Sugars and sugar alcohols in blood plasma of healthy Thai adults

Blood plasma from healthy adults served as the control group in a study of plasma metabolites in non-small cell lung cancer, including tumours carrying EGFR mutations. Blood was collected into tubes that stabilize cell-free DNA, and the plasma was stored frozen. A targeted panel of sugars and sugar alcohols was measured by gas chromatography–mass spectrometry after chemical derivatization.

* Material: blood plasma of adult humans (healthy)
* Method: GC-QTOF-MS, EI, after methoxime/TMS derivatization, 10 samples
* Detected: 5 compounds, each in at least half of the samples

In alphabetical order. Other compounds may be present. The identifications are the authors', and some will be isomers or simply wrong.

* Fructose
* Inositol
* Maltose
* Ribitol
* Sucrose

The list mixes simple sugars (fructose), disaccharides (sucrose, maltose) and polyols (inositol, ribitol), which can come from both diet and the body's own metabolism. Sucrose and maltose are normally split in the gut before absorption, so the small amounts that reach plasma intact are likely to reflect recent meals.